== ubc14 Ubiquitin-conjugating enzyme E2 14, Schizosaccharomyces pombe ==

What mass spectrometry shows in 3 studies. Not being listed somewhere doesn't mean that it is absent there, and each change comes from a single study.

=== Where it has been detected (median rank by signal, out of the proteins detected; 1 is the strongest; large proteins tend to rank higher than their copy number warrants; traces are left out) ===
cultured cells | rank 2500 of 3600 (1 study)

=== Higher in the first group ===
Schizosaccharomyces pombe whole-cell lysates; phosphate-free medium for 12 h vs before starvation: 1.4×
Schizosaccharomyces pombe whole-cell lysates; phosphate-free medium for 24 h vs before starvation: 1.3×
culture medium of Schizosaccharomyces pombe cells grown in defined synthetic medium for 12 h; phosphate starvation for 12 h vs phosphate-replete medium: 5× (n=3)